# Escherichia coli asnC – Regulatory protein AsnC

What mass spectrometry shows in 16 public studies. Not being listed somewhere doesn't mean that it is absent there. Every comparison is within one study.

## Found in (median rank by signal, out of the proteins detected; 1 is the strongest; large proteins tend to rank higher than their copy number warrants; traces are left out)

cultured cells [rank 1100 of 2100 (14 studies, middle half 380 to 1300)]
cultured cells (Escherichia coli with Escherichia virus T7) [rank 1400 of 2700 (1 study)]
biofilm [rank 1700 of 2500 (1 study)]

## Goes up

Escherichia coli K-12 MG1655 cultures; lon E240K suppressor vs rnpA49 parent, both at 30 C: 1.6× (n=2)
Escherichia coli K-12 MG1655 cultures; 5x rnpA49 amplification vs rnpA49 parent, both at 30 C: 1.4× (n=2)

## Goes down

OOPS interphase (protein-RNA adducts) from UV-cross-linked Escherichia coli cells; RNase digestion vs no RNase: 3.3× (n=4)